# C4B63_6g220 (Putative glycosomal membrane protein), Trypanosoma cruzi

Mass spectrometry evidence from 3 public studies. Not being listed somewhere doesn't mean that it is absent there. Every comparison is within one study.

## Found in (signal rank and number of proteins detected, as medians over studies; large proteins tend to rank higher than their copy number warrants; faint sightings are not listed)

• trypomastigotes [rank 67 of 2300 (1 study)]
• cultured cells [rank 530 of 3200 (1 study)]
• cultured cells (Trypanosoma cruzi with Rattus norvegicus) [rank 640 of 3100 (1 study)]

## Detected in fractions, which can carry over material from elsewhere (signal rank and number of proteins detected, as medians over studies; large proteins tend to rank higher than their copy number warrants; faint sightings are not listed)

• cultured cells, soluble fraction [rank 510 of 2000 (1 study)]

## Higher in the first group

• cell-derived trypomastigotes vs epimastigotes — Trypanosoma cruzi Sylvio X10 cell culture-derived trypomastigotes from infected H9-C2 cardiomyocyte cultures vs Trypanosoma cruzi Sylvio X10 epimastigotes from axenic culture — 1.8-fold (n=4)